Title: Probable peptidyl-prolyl cis-trans isomerase C27F1.06c (SPAC27F1.06c) in Schizosaccharomyces pombe

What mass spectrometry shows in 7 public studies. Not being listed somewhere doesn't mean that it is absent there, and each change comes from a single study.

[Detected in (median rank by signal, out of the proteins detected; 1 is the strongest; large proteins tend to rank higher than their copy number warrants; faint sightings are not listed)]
- cultured cells [rank 860 of 2400 (4 studies, 550 to 1500)]

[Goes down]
- phosphate-free medium for 4 h vs before starvation [Schizosaccharomyces pombe whole-cell lysates]: 1.7x
- phosphate-free medium for 8 h vs before starvation [Schizosaccharomyces pombe whole-cell lysates]: 2.1x
- phosphate-free medium for 12 h vs before starvation [Schizosaccharomyces pombe whole-cell lysates]: 2.2x
- phosphate-free medium for 24 h vs before starvation [Schizosaccharomyces pombe whole-cell lysates]: 1.9x
- phosphate starvation for 12 h vs phosphate-replete medium [culture medium of Schizosaccharomyces pombe cells grown in defined synthetic medium for 12 h]: 1.7x (n=3)

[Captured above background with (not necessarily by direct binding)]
- Hap2-GFP pull-down vs untagged control [anti-GFP pull-downs from fission yeast cells]: 6.2x (n=3)